== A0A3Q2U5U9 Uncharacterized protein in Gallus gallus ==

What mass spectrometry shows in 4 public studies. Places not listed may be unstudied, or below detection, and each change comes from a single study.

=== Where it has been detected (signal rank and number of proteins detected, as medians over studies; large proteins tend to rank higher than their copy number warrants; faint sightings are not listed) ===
- chondrogenic micromass culture — no. 830 of 5900 (1 study)
- midbrain — no. 1200 of 5800 (1 study)
- bursa of Fabricius (Gallus gallus with Reticuloendotheliosis virus) — no. 1900 of 5600 (1 study)

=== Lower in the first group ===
- chondrogenic micromass cultures from chicken embryonic limb bud chondroprogenitor cells; day 15 vs day 1 of chondrogenic culture: 2.4-fold (n=3)
- chondrogenic micromass cultures from chicken embryonic limb bud chondroprogenitor cells; day 6 vs day 1 of chondrogenic culture: 3-fold (n=3)

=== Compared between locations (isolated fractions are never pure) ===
- Gallus gallus embryo cells; migrasomes (collagen) vs cell body: 3.5-fold lower (n=3)
- Gallus gallus embryo cells; migrasomes (trypsin) vs cell body: 3.4-fold lower (n=2)